Pseudomonas aeruginosa Delta(1)-pyrroline-2-carboxylate/Delta(1)-piperideine-2-carboxylate reductase (lhpD)

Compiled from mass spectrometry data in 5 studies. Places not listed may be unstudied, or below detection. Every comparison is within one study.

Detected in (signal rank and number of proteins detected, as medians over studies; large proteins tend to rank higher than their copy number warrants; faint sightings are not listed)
- cultured cells	no. 1800 of 3900 (3 studies, 820 to 2500)
- cultured cells (Pseudomonas aeruginosa with Pseudomonas phage WCHPA-P1)	no. 2200 of 3400 (1 study)

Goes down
- Pseudomonas aeruginosa cultured in LB medium to early stationary phase | oxaborole-resistant mutant 10 vs wild type | 1.9x (n=4)